# Cer 18:0;O2/16:0;O

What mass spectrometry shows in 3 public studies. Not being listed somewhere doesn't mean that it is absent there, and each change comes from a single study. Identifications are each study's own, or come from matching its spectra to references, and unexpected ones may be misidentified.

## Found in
- ear skin (Mus musculus): 2 studies
- intestinal lumen (Homo sapiens): 1 study
- stool (Homo sapiens): 1 study
- feces (Mus musculus): 1 study

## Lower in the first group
- ear skin of mice at 4 weeks of age; Spade vs wild type at 4 weeks: 3.1x (n=3)
- ear skin of mice at 8 weeks of age; Spade vs wild type at 8 weeks: 2x (n=4)
- ear skin of mice at 10 weeks of age; Spade vs wild type at 10 weeks: 2x (n=3)